== plaa (Phospholipase A-2-activating protein), Danio rerio ==

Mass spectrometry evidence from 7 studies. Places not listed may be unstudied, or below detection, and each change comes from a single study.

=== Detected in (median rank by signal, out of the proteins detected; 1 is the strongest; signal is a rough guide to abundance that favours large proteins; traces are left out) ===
* sperm: #550 of 4700 (1 study)
* PAC2 cells: #1500 of 6400 (1 study)
* atrium: #1500 of 5300 (1 study)
* larva: #1800 of 6000 (1 study)
* ventricle: #1800 of 5000 (1 study)
* larval trunk: #2300 of 5700 (1 study)
* liver: #2400 of 5200 (1 study)

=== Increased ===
* whole eyes of adult zebrafish; bbs1 knockout vs wild type: 2.9-fold (n=4)